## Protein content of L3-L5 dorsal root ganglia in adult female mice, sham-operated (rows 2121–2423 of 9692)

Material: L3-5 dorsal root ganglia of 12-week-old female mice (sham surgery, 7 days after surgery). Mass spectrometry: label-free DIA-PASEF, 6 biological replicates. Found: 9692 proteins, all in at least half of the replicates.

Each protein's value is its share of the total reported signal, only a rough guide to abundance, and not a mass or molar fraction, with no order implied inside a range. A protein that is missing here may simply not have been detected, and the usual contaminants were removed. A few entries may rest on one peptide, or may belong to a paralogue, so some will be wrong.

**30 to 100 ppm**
- Broad substrate specificity ATP-binding cassette transporter ABCG2 (Abcg2) [Q7TMS5]
- Peroxisomal acyl-coenzyme A oxidase 3 (Acox3) [Q9EPL9]
- Lysosomal acid phosphatase (Acp2) [P24638]
- Long-chain-fatty-acid--CoA ligase 4 (Acsl4) [Q9QUJ7]
- Actin-related protein 10 (Actr10) [Q9QZB7]
- Mitochondrial inner membrane m-AAA protease component AFG3L2 (Afg3l2) [Q8JZQ2]
- Afamin (Afm) [O89020]
- Alkaline phosphatase, tissue-nonspecific isozyme (Alpl) [P09242]
- Ankyrin-1 (Ank1) [Q02357]
- Ankyrin-3 (Ank3) [G5E8K5]
- AP-4 complex subunit mu-1 (Ap4m1) [Q9JKC7]
- Acylamino-acid-releasing enzyme (Apeh) [Q8R146]
- DCC-interacting protein 13-alpha (Appl1) [Q8K3H0]
- Adenine phosphoribosyltransferase (Aprt) [P08030]
- Arf-GAP with Rho-GAP domain, ANK repeat and PH domain-containing protein 1 (Arap1) [Q4LDD4]
- Brefeldin A-inhibited guanine nucleotide-exchange protein 1 (Arfgef1) [G3X9K3]
- ADP-ribosylation factor-like protein 2 (Arl2) [Q9D0J4]
- Arrestin-C (Arr3) [Q9EQP6]
- Argininosuccinate lyase (Asl) [Q91YI0]
- Plasma membrane calcium-transporting ATPase 4 (Atp2b4) [Q6Q477]
- Ataxin-2 (Atxn2) [O70305]
- BAG family molecular chaperone regulator 5 (Bag5) [Q8CI32]
- Apoptosis regulator BAX (Bax) [Q07813]
- Tyrosine-protein kinase BAZ1B (Baz1b) [Q9Z277]
- Bromodomain adjacent to zinc finger domain protein 2A (Baz2a) [Q91YE5]
- Myc box-dependent-interacting protein 1 (Bin1) [O08539]
- Carbonic anhydrase 1 (Ca1) [P13634]
- Cell adhesion molecule 1 (Cadm1) [Q8R5M8]
- Calcium-regulated heat stable protein 1 (Carhsp1) [Q9CR86]
- Cytosolic arginine sensor for mTORC1 subunit 2 (Castor2) [Q8CAB8]
- Caveolin-2 (Cav2) [Q9WVC3]
- Cell cycle and apoptosis regulator protein 2 (Ccar2) [Q8VDP4]
- Cyclin-dependent kinase 1 (Cdk1/Cdk12/Cdk13/…) [P11440]
- Cyclin-dependent kinase 14 (Cdk14) [O35495]
- Cyclin-dependent kinase inhibitor 1B (Cdkn1b) [P46414]
- Cerebellar degeneration-related protein 2-like (Cdr2l) [A2A6T1]
- CUGBP Elav-like family member 1 (Celf1) [P28659]
- Centrosomal protein of 170 kDa protein B (Cep170b) [Q80U49]
- Charged multivesicular body protein 2a (Chmp2a) [Q9DB34]
- Cold-inducible RNA-binding protein (Cirbp) [P60824]
- CDGSH iron-sulfur domain-containing protein 3, mitochondrial (Cisd3) [B1AR13]
- CLIP-associating protein 2 (Clasp2) [Q8BRT1]
- Claudin-1 (Cldn1) [O88551]
- CAP-Gly domain-containing linker protein 2 (Clip2) [Q9Z0H8]
- Mitochondrial disaggregase (Clpb) [Q60649]
- Citramalyl-CoA lyase, mitochondrial (Clybl) [Q8R4N0]
- Carboxymethylenebutenolidase homolog (Cmbl) [Q8R1G2]
- UMP-CMP kinase 2, mitochondrial (Cmpk2) [Q3U5Q7]
- Protein cornichon homolog 4 (Cnih4) [Q9CX13]
- CB1 cannabinoid receptor-interacting protein 1 (Cnrip1) [Q5M8N0]
- Conserved oligomeric Golgi complex subunit 3 (Cog3) [Q8CI04]
- Ubiquinone biosynthesis protein COQ9, mitochondrial (Coq9) [Q8K1Z0]
- Cytochrome c oxidase subunit 7A2, mitochondrial (Cox7a2) [P48771]
- Cleavage and polyadenylation specificity factor subunit 6 (Cpsf6) [Q6NVF9]
- Peroxisomal carnitine O-octanoyltransferase (Crot) [Q9DC50]
- Exportin-2 (Cse1l) [Q9ERK4]
- Chondroitin sulfate proteoglycan 4 (Cspg4) [Q8VHY0]
- Cystatin-B (Cstb) [Q62426]
- Lysosomal protective protein (Ctsa) [P16675]
- Cullin-1 (Cul1) [Q9WTX6]
- Dolichyl-diphosphooligosaccharide--protein glycosyltransferase subunit DAD1 (Dad1) [P61804]
- Lipoamide acyltransferase component of branched-chain alpha-keto acid dehydrogenase complex, mitochondrial (Dbt) [P53395]
- Dynactin subunit 6 (Dctn6) [Q9WUB4]
- Protein DDI1 homolog 2 (Ddi2) [A2ADY9]
- ATP-dependent RNA helicase DDX19A (Ddx19a) [Q61655]
- DENN domain-containing protein 4B (Dennd4b) [Q3U1Y4]
- ATP-dependent RNA helicase DHX30 (Dhx30) [Q99PU8]
- DIS3-like exonuclease 2 (Dis3l2) [Q8CI75]
- Dematin (Dmtn) [Q9WV69]
- DnaJ homolog subfamily B member 4 (Dnajb4) [Q9D832]
- Auxilin (Dnajc6/Gak) [Q80TZ3]
- DnaJ homolog subfamily C member 7 (Dnajc7) [Q9QYI3]
- DnaJ homolog subfamily C member 8 (Dnajc8) [Q6NZB0]
- DnaJ homolog subfamily C member 9 (Dnajc9) [Q91WN1]
- Dedicator of cytokinesis protein 9 (Dock9) [Q8BIK4]
- tRNA-dihydrouridine(47) synthase [NAD(P)(+)]-like (Dus3l) [Q91XI1]
- Enhancer of mRNA-decapping protein 4 (Edc4) [Q3UJB9]
- EEIG family member 2 (Eeig2) [Q8BQS4]
- Elongation factor-like GTPase 1 (Efl1) [Q8C0D5]
- Engulfment and cell motility protein 1 (Elmo1/Elmo2) [Q8BPU7]
- Ectonucleoside triphosphate diphosphohydrolase 1 (Entpd1) [P55772]
- Epidermal growth factor receptor substrate 15-like 1 (Eps15l1) [Q60902]
- ELKS/Rab6-interacting/CAST family member 1 (Erc1) [Q99MI1]
- Extended synaptotagmin-2 (Esyt2) [Q3TZZ7]
- Exocyst complex component 3 (Exoc3) [Q6KAR6]
- Exosome complex component CSL4 (Exosc1) [Q9DAA6]
- FAS-associated factor 2 (Faf2) [Q3TDN2]
- Fumarylacetoacetase (Fah) [P35505]
- Fahd2
- Protein FAM98A (Fam98a) [Q3TJZ6]
- Peptidyl-prolyl cis-trans isomerase FKBP1B (Fkbp1b) [Q9Z2I2]
- Dimethylaniline monooxygenase [N-oxide-forming] 2 (Fmo2) [Q8K2I3]
- Formin-binding protein 1-like (Fnbp1l) [Q8K012]
- Protein furry homolog (Fry) [E9Q8I9]
- Tyrosine-protein kinase Fyn (Fyn/Yes1) [P39688]
- Gamma-aminobutyric acid type B receptor subunit 1 (Gabbr1) [Q9WV18]
- Guanylate-binding protein 7 (Gbp7) [Q91Z40]
- 2-amino-3-ketobutyrate coenzyme A ligase, mitochondrial (Gcat) [O88986]
- Lysophospholipase D GDPD1 (Gdpd1) [Q9CRY7]
- Golgi to ER traffic protein 4 homolog (Get4) [Q9D1H7]
- GH3 domain-containing protein (Ghdc) [Q99J23]
- Golgi-associated plant pathogenesis-related protein 1 (Glipr2) [Q9CYL5]
- Guanine nucleotide-binding protein subunit alpha-14 (Gna14/Gnaq) [P30677]
- Guanine nucleotide-binding protein subunit beta-4 (Gnb4) [P29387]
- Golgi phosphoprotein 3 (Golph3) [Q9CRA5]
- GPI-anchor transamidase component GPAA1 (Gpaa1) [Q9WTK3]
- Gephyrin (Gphn) [Q8BUV3]
- Alanine aminotransferase 2 (Gpt2) [Q8BGT5]
- Beta-adrenergic receptor kinase 1 (Grk2) [Q99MK8]
- Gasdermin-C3 (Gsdmc3) [Q8CB12]
- General transcription factor II-I (Gtf2i) [Q9ESZ8]
- H2-Aa
- Beta-hexosaminidase subunit alpha (Hexa) [P29416]
- Heat shock 70 kDa protein 14 (Hspa14) [Q99M31]
- Iron-sulfur cluster assembly factor IBA57, mitochondrial (Iba57) [Q8CAK1]
- Cation-independent mannose-6-phosphate receptor (Igf2r) [Q07113]
- Interleukin-1 receptor accessory protein (Il1rap) [Q61730]
- IST1 homolog (Ist1) [Q9CX00]
- Inositol-3-phosphate synthase 1 (Isyna1) [Q9JHU9]
- Inter-alpha-trypsin inhibitor heavy chain H1 (Itih1) [Q61702]
- Inositol 1,4,5-trisphosphate-gated calcium channel ITPR1 (Itpr1/Itpr2/Itpr3) [P11881]
- Janus kinase and microtubule-interacting protein 1 (Jakmip1) [Q8BVL9]
- KAT8 regulatory NSL complex subunit 1 (Kansl1) [Q80TG1]
- Kinesin-like protein KIF2A (Kif2a) [P28740]
- Importin subunit alpha-5 (Kpna1/Kpna6) [Q60960]
- Importin subunit alpha-4 (Kpna3/Kpna4) [O35344]
- GTPase KRas (Kras) [P32883]
- Endoribonuclease LACTB2 (Lactb2) [Q99KR3]
- La-related protein 7 (Larp7) [Q05CL8]
- Probable leucine--tRNA ligase, mitochondrial (Lars2) [Q8VDC0]
- LIM and senescent cell antigen-like-containing domain protein 1 (Lims1) [Q99JW4]
- VIP36-like protein (Lman2l) [P59481]
- Leucine-rich repeat-containing protein 57 (Lrrc57) [Q9D1G5]
- Leucine-rich repeat flightless-interacting protein 2 (Lrrfip2) [Q91WK0]
- E3 ubiquitin-protein ligase LRSAM1 (Lrsam1) [Q80ZI6]
- Mitogen-activated protein kinase 9 (Mapk9) [Q9WTU6]
- Myoglobin (Mb) [P04247]
- Induced myeloid leukemia cell differentiation protein Mcl-1 homolog (Mcl1) [P97287]
- Mast cell protease 3 (Mcpt3) [P21843]
- Microfibril-associated glycoprotein 4 (Mfap4) [Q9D1H9]
- Monoglyceride lipase (Mgll) [O35678]
- MICOS complex subunit MIC13 (Micos13) [Q8R404]
- Neprilysin (Mme) [Q61391]
- MOB kinase activator 2 (Mob2) [Q8VI63]
- MOB-like protein phocein (Mob4) [Q6PEB6]
- Molybdenum cofactor sulfurase (Mocos) [Q14CH1]
- 55 kDa erythrocyte membrane protein (Mpp1) [P70290]
- Small ribosomal subunit protein mS27 (Mrps27) [Q8BK72]
- Metaxin-1 (Mtx1) [P47802]
- Myeloid-associated differentiation marker (Myadm) [O35682]
- Myb-binding protein 1A (Mybbp1a) [Q7TPV4]
- Myeloid-derived growth factor (Mydgf) [Q9CPT4]
- Unconventional myosin-Ia (Myo1a/Myo1b) [O88329]
- N-alpha-acetyltransferase 10 (Naa10/Naa11) [Q9QY36]
- Neurocalcin-delta (Ncald) [Q91X97]
- Nuclear receptor coactivator 5 (Ncoa5) [Q91W39]
- Protein NDRG3 (Ndrg3) [Q9QYF9]
- NADH dehydrogenase [ubiquinone] iron-sulfur protein 5 (Ndufs5) [Q99LY9]
- Neurofibromin (Nf1) [Q04690]
- Nuclear factor 1 A-type (Nfia) [Q02780]
- Na(+)/H(+) exchange regulatory cofactor NHE-RF2 (Nherf2) [Q9JHL1]
- H/ACA ribonucleoprotein complex subunit 2 (Nhp2) [Q9CRB2]
- NIF3-like protein 1 (Nif3l1) [Q9EQ80]
- Nucleolar protein 58 (Nop58) [Q6DFW4]
- NPC intracellular cholesterol transporter 1 (Npc1) [O35604]
- Cytosolic 5'-nucleotidase 3A (Nt5c3a) [Q9D020]
- Nuclear ubiquitous casein and cyclin-dependent kinase substrate 1 (Nucks1) [Q80XU3]
- Diphosphoinositol polyphosphate phosphohydrolase 1 (Nudt3) [Q9JI46]
- Alpha-1-acid glycoprotein 1 (Orm1/Orm2) [Q60590]
- Oxysterol-binding protein 1 (Osbp) [Q3B7Z2]
- Oxysterol-binding protein-related protein 1 (Osbpl1a) [Q91XL9]
- Protein OSCP1 (Oscp1) [Q8BHW2]
- Pterin-4-alpha-carbinolamine dehydratase (Pcbd1) [P61458]
- Poly(rC)-binding protein 4 (Pcbp4) [P57724]
- Propionyl-CoA carboxylase alpha chain, mitochondrial (Pcca) [Q91ZA3]
- Ethanolamine-phosphate cytidylyltransferase (Pcyt2) [Q922E4]
- Programmed cell death protein 6 (Pdcd6) [P12815]
- Retinal rod rhodopsin-sensitive cGMP 3',5'-cyclic phosphodiesterase subunit delta (Pde6d) [O55057]
- Xaa-Pro dipeptidase (Pepd) [Q11136]
- Peroxisomal membrane protein PEX14 (Pex14) [Q9R0A0]
- Phosphorylase b kinase regulatory subunit alpha, liver isoform (Phka2) [Q8BWJ3]
- Phosphoinositide 3-kinase regulatory subunit 4 (Pik3r4) [Q8VD65]
- Type 1 phosphatidylinositol 4,5-bisphosphate 4-phosphatase (Pip4p1) [Q3TWL2]
- Cytoplasmic phosphatidylinositol transfer protein 1 (Pitpnc1) [Q8K4R4]
- Phospholipase A and acyltransferase 3 (Plaat3) [Q8R3U1]
- Pleckstrin homology domain-containing family B member 1 (Plekhb1) [Q9QYE9]
- Plexin domain-containing protein 2 (Plxdc2) [Q9DC11]
- Phosphomannomutase 1 (Pmm1) [O35621]
- Protein O-linked-mannose beta-1,4-N-acetylglucosaminyltransferase 2 (Pomgnt2) [Q8BW41]
- Protein phosphatase 1 regulatory subunit 12C (Ppp1r12c) [Q3UMT1]
- Phostensin (Ppp1r18) [Q8BQ30]
- Bone marrow proteoglycan (Prg2) [Q61878]
- cAMP-dependent protein kinase type I-beta regulatory subunit (Prkar1b) [P12849]
- Protein arginine N-methyltransferase 1 (Prmt1) [Q9JIF0]
- Pre-mRNA-processing-splicing factor 8 (Prpf8) [Q99PV0]
- Phosphoribosyl pyrophosphate synthase-associated protein 2 (Prpsap2) [Q8R574]
- Transmembrane gamma-carboxyglutamic acid protein 3 (Prrg3) [Q6PAQ9]
- Prostamide/prostaglandin F synthase (Prxl2b) [Q9DB60]
- Psmb9
- Tyrosine-protein phosphatase non-receptor type 13 (Ptpn13) [Q64512]
- Tyrosine-protein phosphatase non-receptor type 6 (Ptpn6) [P29351]
- Purine-rich element-binding protein gamma (Purg) [Q8R4E6]
- Pyrroline-5-carboxylate reductase 3 (Pycr3) [Q9DCC4]
- Glycogen phosphorylase, liver form (Pygl/Pygm) [Q9ET01]
- Ras-related protein Rab-33B (Rab33b) [O35963]
- Ras-related protein Rab-3D (Rab3d/Rap1a/Rap1b) [P35276]
- Rab3 GTPase-activating protein non-catalytic subunit (Rab3gap2) [Q8BMG7]
- Ras-related protein Rab-4A (Rab4a/Rab4b) [P56371]
- Ras-related protein Rab-6B (Rab6b) [P61294]
- Rab GTPase-binding effector protein 1 (Rabep1) [O35551]
- mRNA export factor (Rae1) [Q8C570]
- E3 SUMO-protein ligase RanBP2 (Ranbp2) [Q9ERU9]
- Ras-related protein Rap-2a (Rap2a) [Q80ZJ1]
- RNA-binding protein 14 (Rbm14) [Q8C2Q3]
- Retinol-binding protein 1 (Rbp1) [Q00915]
- E3 ubiquitin-protein ligase RBX1 (Rbx1) [P62878]
- ATP-dependent DNA helicase Q1 (Recql) [Q9Z129]
- Receptor expression-enhancing protein 2 (Reep2) [Q8VCD6]
- RalBP1-associated Eps domain-containing protein 1 (Reps1/Reps2) [O54916]
- Oligoribonuclease, mitochondrial (Rexo2) [Q9D8S4]
- Regulator of G-protein signaling 10 (Rgs10) [Q9CQE5]
- Mitochondrial Rho GTPase 1 (Rhot1) [Q8BG51]
- E3 ubiquitin-protein ligase RNF114 (Rnf114) [Q9ET26]
- Aminopeptidase B (Rnpep) [Q8VCT3]
- Rho-associated protein kinase 2 (Rock2) [P70336]
- Ras-related GTP-binding protein A (Rraga) [Q80X95]
- RUN and FYVE domain-containing protein 2 (Rufy2) [Q8R4C2]
- Protein S100-A11 (S100a11) [P50543]
- Deoxynucleoside triphosphate triphosphohydrolase SAMHD1 (Samhd1) [Q60710]
- Sarcosine dehydrogenase, mitochondrial (Sardh) [Q99LB7]
- Secretory carrier-associated membrane protein 3 (Scamp3) [O35609]
- Secernin-3 (Scrn3) [Q3TMH2]
- Stromal cell-derived factor 2 (Sdf2) [Q9DCT5]
- Succinate dehydrogenase cytochrome b560 subunit, mitochondrial (Sdhc) [Q9CZB0]
- Signal peptidase complex catalytic subunit SEC11C (Sec11c) [Q9D8V7]
- SEC23-interacting protein (Sec23ip) [Q6NZC7]
- Translocation protein SEC62 (Sec62) [Q8BU14]
- Methanethiol oxidase (Selenbp1/Selenbp2) [P17563]
- Pigment epithelium-derived factor (Serpinf1) [P97298]
- Splicing factor 1 (Sf1) [Q64213]
- Endophilin-B1 (Sh3glb1) [Q9JK48]
- Shiftless antiviral inhibitor of ribosomal frameshifting protein homolog (Shfl) [Q8CAK3]
- Serine hydroxymethyltransferase, mitochondrial (Shmt2) [Q9CZN7]
- Solute carrier family 12 member 1 (Slc12a1/Slc12a2) [P55014]
- Vesicular glutamate transporter 2 (Slc17a6) [Q8BLE7]
- Mitochondrial adenyl nucleotide antiporter SLC25A25 (Slc25a25) [A2ASZ8]
- Proton-coupled amino acid transporter 1 (Slc36a1) [Q8K4D3]
- Mothers against decapentaplegic homolog 2 (Smad2) [Q62432]
- Small acidic protein (Smap) [Q9R0P4]
- Stromal membrane-associated protein 1 (Smap1) [Q91VZ6]
- SWI/SNF-related matrix-associated actin-dependent regulator of chromatin subfamily E member 1 (Smarce1) [O54941]
- U1 small nuclear ribonucleoprotein C (Snrpc) [Q62241]
- Sorting nexin-13 (Snx13) [Q6PHS6]
- Sorting nexin-27 (Snx27) [Q3UHD6]
- Vinexin (Sorbs3) [Q9R1Z8]
- Signal peptidase complex subunit 1 (Spcs1) [Q9D958]
- Proto-oncogene tyrosine-protein kinase Src (Src) [P05480]
- Spermidine synthase (Srm) [Q64674]
- Signal recognition particle subunit SRP54 (Srp54) [P14576]
- SRSF protein kinase 1 (Srpk1/Srpk2) [O70551]
- Signal recognition particle receptor subunit alpha (Srpra) [Q9DBG7]
- Serine/arginine repetitive matrix protein 2 (Srrm2) [Q8BTI8]
- Signal transducing adapter molecule 1 (Stam/Stam2) [P70297]
- Metalloreductase STEAP3 (Steap3) [Q8CI59]
- Stathmin-3 (Stmn3) [O70166]
- Stomatin (Stom) [P54116]
- Syntaxin-8 (Stx8) [O88983]
- Tapasin (Tapbp) [Q9R233]
- Transcription elongation factor A protein 1 (Tcea1) [P10711]
- Tudor domain-containing protein 3 (Tdrd3) [Q91W18]
- Thyroid hormone receptor-associated protein 3 (Thrap3) [Q569Z6]
- THUMP domain-containing protein 1 (Thumpd1) [Q99J36]
- Tight junction protein 2 (Tjp2) [Q9Z0U1]
- Ceramide synthase (Tlcd3b) [Q7TNV1]
- Transmembrane emp24 domain-containing protein 3 (Tmed3) [Q78IS1]
- Transmembrane emp24 domain-containing protein 5 (Tmed5) [Q9CXE7]
- Putative divalent cation/proton antiporter TMEM165 (Tmem165) [P52875]
- TATA element modulatory factor (Tmf1) [B9EKI3]
- Tropomodulin-3 (Tmod3) [Q9JHJ0]
- Troponin T, fast skeletal muscle (Tnnt3) [Q9QZ47]
- Transportin-3 (Tnpo3) [Q6P2B1]
- Tensin-3 (Tns3) [Q5SSZ5]
- Target of Myb1 membrane trafficking protein (Tom1) [O88746]
- DNA topoisomerase 1 (Top1) [Q04750]
- Trafficking protein particle complex subunit 3 (Trappc3) [O55013]
- E3 ubiquitin-protein ligase TRIM23 (Trim23) [Q8BGX0]
- Pre-rRNA-processing protein TSR2 homolog (Tsr2) [Q8C8T8]
- Tetratricopeptide repeat protein 9A (Ttc9) [Q3V038]
- Dolichyl-diphosphooligosaccharide--protein glycosyltransferase subunit TUSC3 (Tusc3) [Q8BTV1]
- Ubiquitin-like modifier-activating enzyme 5 (Uba5) [Q8VE47]
- Ubiquitin domain-containing protein UBFD1 (Ubfd1) [Q78JW9]
- UBX domain-containing protein 6 (Ubxn6) [Q99PL6]
- Ubiquitin-fold modifier-conjugating enzyme 1 (Ufc1) [Q9CR09]
- 2-hydroxyacylsphingosine 1-beta-galactosyltransferase (Ugt8) [Q64676]
- Ubiquinol-cytochrome c reductase complex assembly factor 1 (Uqcc1) [Q9CWU6]
- Uroporphyrinogen decarboxylase (Urod) [P70697]
- Ubiquitin carboxyl-terminal hydrolase 48 (Usp48) [Q3V0C5]
- Syndetin (Vps50) [Q8CI71]
- WD repeat and FYVE domain-containing protein 3 (Wdfy3) [Q6VNB8]
- Serine/threonine-protein kinase WNK1 (Wnk1) [P83741]
- Xaa-Pro aminopeptidase 1 (Xpnpep1) [Q6P1B1]
- CAAX prenyl protease 1 homolog (Zmpste24) [Q80W54]
- Outer kinetochore KNL1 complex subunit ZWINT (Zwint) [Q9CQU5]